RHTO_00197 (Medium-chain acyl-CoA synthetase), Rhodotorula toruloides

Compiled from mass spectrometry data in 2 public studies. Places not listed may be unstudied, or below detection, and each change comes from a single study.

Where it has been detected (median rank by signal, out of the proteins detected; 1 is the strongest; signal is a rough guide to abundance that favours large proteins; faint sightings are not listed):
- cultured cells; no. 1200 of 2600 (2 studies, 1100 to 1300)

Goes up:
- Rhodotorula toruloides cells grown on xylose in batch bioreactors | 120 h stationary phase vs 48 h exponential phase | 1.6-fold (n=3)
- Rhodotorula toruloides cells grown on xylose in batch bioreactors | 168 h late stationary phase vs 48 h exponential phase | 2-fold (n=3)

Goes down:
- Rhodotorula toruloides cells grown on xylose in batch bioreactors | adapted strain with 20 mmol/L H2O2 (171 h) vs parental strain without H2O2 (168 h), both in late stationary phase | 2-fold (n=3)